## Ornithine aminotransferase (rocD), Bacillus subtilis

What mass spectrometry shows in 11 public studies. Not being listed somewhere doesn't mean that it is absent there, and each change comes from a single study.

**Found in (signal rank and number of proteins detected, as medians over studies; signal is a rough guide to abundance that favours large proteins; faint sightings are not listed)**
- spores | #200 of 1800 (1 study)
- pellicle biofilm | #320 of 2500 (1 study)
- cultured cells | #330 of 1700 (8 studies, middle half 180 to 760)

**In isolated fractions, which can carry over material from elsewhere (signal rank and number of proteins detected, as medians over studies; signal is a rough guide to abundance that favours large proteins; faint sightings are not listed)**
- cultured cells, cytosol | #14 of 800 (1 study)

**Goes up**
- transition phase vs late exponential phase, wild type [Bacillus subtilis 168 cells grown in LB]: 16x (n=4)
- transition phase vs late exponential phase, ymcA deletion [Bacillus subtilis 168 cells grown in LB]: 21x (n=4)
- transition phase vs late exponential phase, (p)ppGpp0 mutant [Bacillus subtilis 168 cells grown in LB]: 7x (n=4)

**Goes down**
- ymcA deletion vs wild type, 60 min after shift to 54 °C [Bacillus subtilis cultures grown in LB medium at 37 °C]: 2.9x (n=3)
- ymcA deletion vs wild type, late exponential phase [Bacillus subtilis 168 cells grown in LB]: 2.3x (n=4)
- ymcA deletion vs (p)ppGpp0 parent, late exponential phase [Bacillus subtilis 168 cells grown in LB]: 1.6x (n=4)